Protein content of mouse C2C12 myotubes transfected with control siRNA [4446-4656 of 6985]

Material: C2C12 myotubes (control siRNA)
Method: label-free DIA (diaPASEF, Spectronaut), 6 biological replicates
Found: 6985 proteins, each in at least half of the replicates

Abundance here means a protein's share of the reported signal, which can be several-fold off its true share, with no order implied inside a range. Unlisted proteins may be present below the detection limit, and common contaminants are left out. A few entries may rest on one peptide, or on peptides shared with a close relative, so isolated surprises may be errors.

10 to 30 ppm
4931406C07Rik Ester hydrolase C11orf54 homolog
4933434E20Rik Protein C1orf43 homolog
Abhd2 Monoacylglycerol lipase ABHD2
Acot11 Acyl-coenzyme A thioesterase 11
Acvr1 Activin receptor type-1
Adamts14 A Disintegrin-like and metallopeptidase (Reprolysin type) with thrombospondin type 1 motif, 14
Adck2 Uncharacterized aarF domain-containing protein kinase 2
Ahnak2 AHNAK nucleoprotein 2
Akap11 A kinase (PRKA) anchor protein 11
Alg14 UDP-N-acetylglucosamine transferase subunit ALG14
Alg3 Dol-P-Man:Man(5)GlcNAc(2)-PP-Dol alpha-1,3-mannosyltransferase
Antxr2 Anthrax toxin receptor 2
Apbb2 Amyloid beta precursor protein binding family B member 2
Araf Serine/threonine-protein kinase A-Raf
Arfip2 Arfaptin-2
Arid1b AT-rich interactive domain-containing protein 1B
Armcx1 Armadillo repeat-containing X-linked protein 1
Atad2 ATPase family AAA domain-containing protein 2
Atp2c1 Calcium-transporting ATPase type 2C member 1
Aven Cell death regulator Aven
Axl Tyrosine-protein kinase receptor UFO
B4galt7 Beta-1,4-galactosyltransferase 7
Bacc1 BPTF-associated chromatin complex component 1
Bloc1s3 Biogenesis of lysosome-related organelles complex 1 subunit 3
Bri3 Membrane protein BRI3
Bst2 Bone marrow stromal antigen 2
Btd Biotinidase
Bzw2 eIF5-mimic protein 1
Capn5 Calpain-5
Casc3 Protein CASC3
Ccdc102a Coiled-coil domain-containing protein 102A
Ccdc12 Coiled-coil domain-containing protein 12
Ccdc28a Coiled-coil domain-containing 28A
Ccm2 Cerebral cavernous malformations protein 2 homolog
Ccnl1 Cyclin-L1
Cd1d1 Antigen-presenting glycoprotein CD1d1
Cd99l2 CD99 antigen-like protein 2
Cdkal1 Threonylcarbamoyladenosine tRNA methylthiotransferase
Cdkn1b Cyclin-dependent kinase inhibitor 1B
Cgref1 Cell growth regulator with EF hand domain protein 1
Chchd7 Coiled-coil-helix-coiled-coil-helix domain-containing protein 7
Chmp2a Charged multivesicular body protein 2a
Chmp6 Charged multivesicular body protein 6
Chpf2 Hexosyltransferase
Col4a2 Collagen alpha-2(IV) chain
Commd10 COMM domain-containing protein 10
Cpeb4 Cytoplasmic polyadenylation element-binding protein 4
Crbn Protein cereblon
Ctbp2 C-terminal-binding protein 2
Ctdsp1 Carboxy-terminal domain RNA polymerase II polypeptide A small phosphatase 1
Ctdspl2 CTD small phosphatase-like protein 2
Cuedc1 CUE domain-containing protein 1
Cyp39a1 24-hydroxycholesterol 7-alpha-hydroxylase
Czib CXXC motif containing zinc binding protein
Ddx31 ATP-dependent DNA helicase DDX31
Dennd1a DENN domain-containing protein 1A
Dhfr Dihydrofolate reductase
Dhps Deoxyhypusine synthase
Dis3l2 DIS3-like exonuclease 2
Dnajc21 DnaJ homolog subfamily C member 21
Dynll2 Dynein light chain 2, cytoplasmic
Eif2b1 Translation initiation factor eIF2B subunit alpha
Enpep Glutamyl aminopeptidase
F2r Proteinase-activated receptor 1
Fam114a1 Protein Noxp20
Fblim1 Filamin-binding LIM protein 1
Flad1 FAD synthase
Fntb Protein farnesyltransferase subunit beta
Gemin2 Gem-associated protein 2
Gfra1 GDNF family receptor alpha-1
Glmn Glomulin
Gpat3 Glycerol-3-phosphate acyltransferase 3
Gphn Gephyrin
Gpr20 G-protein coupled receptor 20
Gtf2f1 General transcription factor IIF subunit 1
Gtf3c4 General transcription factor 3C polypeptide 4
Guf1 Translation factor Guf1, mitochondrial
Herc2 E3 ubiquitin-protein ligase HERC2
Herpud2 Homocysteine-responsive endoplasmic reticulum-resident ubiquitin-like domain member 2 protein
Hgh1 Protein HGH1 homolog
Hmgn3 High mobility group nucleosome-binding domain-containing protein 3
Iffo2 Intermediate filament family orphan 2
Igfn1 Immunoglobulin-like and fibronectin type III domain-containing protein 1
Ints7 Integrator complex subunit 7
Irf3 Interferon regulatory factor 3
Isg20l2 Interferon-stimulated 20 kDa exonuclease-like 2
Isoc2a Isochorismatase domain-containing protein 2A
Jmjd6 Bifunctional arginine demethylase and lysyl-hydroxylase JMJD6
Jund Transcription factor JunD
Kif1c Kinesin-like protein KIF1C
Lamtor5 Ragulator complex protein LAMTOR5
Ldlrad3 Low-density lipoprotein receptor class A domain-containing protein 3
Limch1 LIM and calponin homology domains-containing protein 1
Lrrc20 Leucine-rich repeat-containing protein 20
Mafk Transcription factor MafK
Maged2 Maged2 protein
Masp1 Mannan-binding lectin serine protease 1
Mbd2 Methyl-CpG-binding domain protein 2
Med10 Mediator of RNA polymerase II transcription subunit 10
Med15 Mediator of RNA polymerase II transcription subunit 15
Med16 Mediator of RNA polymerase II transcription subunit 16
Med18 Mediator of RNA polymerase II transcription subunit 18
Mef2d Myocyte-specific enhancer factor 2D
Mfsd1 Lysosomal dipeptide transporter MFSD1
Mios GATOR2 complex protein MIOS
Mlst8 Target of rapamycin complex subunit LST8
Mob1b/Mob1a MOB kinase activator 1B
Mphosph6 M-phase phosphoprotein 6
Mphosph8 M-phase phosphoprotein 8
Mrpl35 Large ribosomal subunit protein bL35m
mt-Nd2 NADH-ubiquinone oxidoreductase chain 2
Mt2 Metallothionein-2
Mtfp1 Mitochondrial fission process protein 1
Mtmr2 Phosphatidylinositol-3,5-bisphosphate 3-phosphatase MTMR2
Mttp Microsomal triglyceride transfer protein large subunit
N4bp2l2 NEDD4-binding protein 2-like 2
Naa38 N-alpha-acetyltransferase 38, NatC auxiliary subunit
Nabp2 SOSS complex subunit B1
Ndufaf8 NADH dehydrogenase [ubiquinone] 1 alpha subcomplex assembly factor 8
Necap2 Adaptin ear-binding coat-associated protein 2
Neo1 Neogenin
Ninj1 Ninjurin-1
Nipsnap1 Protein NipSnap homolog 1
Nkiras2 NF-kappa-B inhibitor-interacting Ras-like protein 2
Nme4 Nucleoside diphosphate kinase, mitochondrial
Nmral1 NmrA-like family domain-containing protein 1
Noc4l Nucleolar complex protein 4 homolog
Nol10 Nucleolar protein 10
Nt5c3b 7-methylguanosine phosphate-specific 5'-nucleotidase
Nup37 Nucleoporin Nup37
Oga Protein O-GlcNAcase
Orai1 Calcium release-activated calcium channel protein 1
Otud7b OTU domain-containing protein 7B
Parp4 Protein mono-ADP-ribosyltransferase PARP4
Pcf11 Pre-mRNA cleavage complex 2 protein Pcf11
Pdcd2 Programmed cell death protein 2
Pdcd7 Programmed cell death protein 7
Pdcl Phosducin-like protein
Pde4dip Myomegalin
Pgm2 Phosphopentomutase
Phc2 Polyhomeotic-like protein 2
Pld2 Phospholipase D2
Plpp2 Phospholipid phosphatase 2
Polr1b DNA-directed RNA polymerase I subunit RPA2
Ppm1b Ppm1b protein
Ppp1r8 Nuclear inhibitor of protein phosphatase 1
Prelp Prolargin
Psmd10 26S proteasome non-ATPase regulatory subunit 10
Ptprf Receptor-type tyrosine-protein phosphatase F
Q9CRC3 UPF0235 protein C15orf40 homolog
Qtrt1 Queuine tRNA-ribosyltransferase catalytic subunit 1
R3hdm2 R3H domain-containing protein 2
R3hdml Peptidase inhibitor R3HDML
Rbbp6 E3 ubiquitin-protein ligase RBBP6
Rbm34 RNA-binding protein 34
Rbm42 RNA-binding protein 42
Ripor1 Rho family-interacting cell polarization regulator 1
Rnf213 E3 ubiquitin-protein ligase RNF213
Rps6kb1 Ribosomal protein S6 kinase beta-1
Rsc1a1 Regulatory solute carrier protein family 1 member 1
S100a1 Protein S100
Scd1 Acyl-CoA desaturase 1
Scrn3 Secernin-3
Sdc4 Syndecan-4
Sdcbp Syntenin-1
Serinc2 Serine incorporator 2
Serpinb9b R86
Sidt2 SID1 transmembrane family member 2
Sike1 Suppressor of IKBKE 1
Slc25a19 Mitochondrial thiamine pyrophosphate carrier
Slc2a8 Solute carrier family 2, facilitated glucose transporter member 8
Slc30a6 Zinc transporter 6
Smc4 Structural maintenance of chromosomes protein 4
Snf8 Vacuolar-sorting protein SNF8
Snx14 Sorting nexin-14
Stk4 Serine/threonine-protein kinase 4
Stn1 CST complex subunit STN1
Sulf1 Extracellular sulfatase Sulf-1
Swi5 DNA repair protein SWI5 homolog
Tab1 TGF-beta-activated kinase 1 and MAP3K7-binding protein 1
Taf10 Transcription initiation factor TFIID subunit 10
Tanc1 Protein TANC1
Ten1 CST complex subunit TEN1
Tmem132a Transmembrane protein 132A
Tmem181a Transmembrane protein 181A
Tmem231 Transmembrane protein 231
Tns2 Tensin-2
Tpmt Thiopurine S-methyltransferase
Trappc4 Trafficking protein particle complex subunit 4
Trip4 Activating signal cointegrator 1
Ttc17 Tetratricopeptide repeat protein 17
Tubgcp2 Gamma-tubulin complex component 2
Tusc2 Tumor suppressor candidate 2
Txndc9 Thioredoxin domain-containing protein 9
Ubap1 Ubiquitin-associated protein 1
Ube2d1 Ubiquitin-conjugating enzyme E2 D1
Ubr5 E3 ubiquitin-protein ligase UBR5
Utp20 Small subunit processome component 20 homolog
Vamp4 Vesicle-associated membrane protein 4
Vps37c Vacuolar protein sorting-associated protein 37C
Vrk1 Serine/threonine-protein kinase VRK1
Vta1 Vacuolar protein sorting-associated protein VTA1 homolog
Wdr6 tRNA (34-2'-O)-methyltransferase regulator WDR6
Wdr70 WD repeat-containing protein 70
Xrcc4 DNA repair protein XRCC4
Yipf6 Protein YIPF6
Ypel5 Protein yippee-like 5
Zeb1 Zinc finger E-box-binding homeobox 1
Zgpat Zinc finger CCCH-type with G patch domain-containing protein
Zmat2 Zinc finger matrin-type protein 2
Znfx1 NFX1-type zinc finger-containing protein 1